folC (Dihydrofolate synthase/folylpolyglutamate synthase), Clostridioides difficile

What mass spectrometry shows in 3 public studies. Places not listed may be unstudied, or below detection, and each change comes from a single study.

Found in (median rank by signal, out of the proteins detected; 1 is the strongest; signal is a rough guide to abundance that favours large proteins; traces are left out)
  cultured cells	rank 720 of 1300 (2 studies, 700 to 730)
  cultured cells (Clostridioides difficile with Agathobacter rectalis)	rank 1000 of 1700 (1 study)

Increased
  Clostridioides difficile 630 grown anaerobically in mGAM medium; co-culture with Agathobacter rectalis vs mono-culture: 1.9× (n=4)